**Saccharomyces cerevisiae NRG2 (Probable transcriptional regulator NRG2)**

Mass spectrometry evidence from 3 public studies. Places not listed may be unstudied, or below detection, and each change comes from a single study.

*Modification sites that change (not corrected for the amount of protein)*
S100 phosphorylation (P38082): rim15 deletion vs wild type, both treated with rapamycin for 1 h, in Saccharomyces cerevisiae cells grown in synthetic dextrose complete medium: 6.5× lower (n=3)
S100 phosphorylation (P38082): nitrogen starvation vs exponential growth, wild type, in Saccharomyces cerevisiae wild-type cells grown in synthetic dextrose complete medium: 12× lower (n=6)
S96 phosphorylation (P38082): rapamycin for 1 h vs untreated, in npr1 deletion cells, in Saccharomyces cerevisiae cells grown in synthetic dextrose complete medium: 3.5× higher (n=3)
S96 phosphorylation (P38082): nitrogen starvation vs exponential growth, wild type, in Saccharomyces cerevisiae wild-type cells grown in synthetic dextrose complete medium: 3.7× lower (n=6)
S96 phosphorylation (P38082): starvation vs exponential growth, in Saccharomyces cerevisiae BY4741 cells: 3× higher (n=2)
T99 phosphorylation (P38082): rim15 deletion vs wild type, both treated with rapamycin for 1 h, in Saccharomyces cerevisiae cells grown in synthetic dextrose complete medium: 6.2× lower (n=3)
T99 phosphorylation (P38082): nitrogen starvation vs exponential growth, wild type, in Saccharomyces cerevisiae wild-type cells grown in synthetic dextrose complete medium: 9.9× lower (n=6)